== Glycine max LOC100796802 Sulfurtransferase ==

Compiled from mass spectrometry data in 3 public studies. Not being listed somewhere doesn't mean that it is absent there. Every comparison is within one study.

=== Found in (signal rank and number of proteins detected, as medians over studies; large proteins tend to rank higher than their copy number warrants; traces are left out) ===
• tofu: rank 420 of 1300 (1 study)
• tempeh (microbial community with Glycine max): rank 520 of 1100 (1 study)
• leaf: rank 790 of 1900 (1 study)
• radicle: rank 1000 of 3100 (1 study)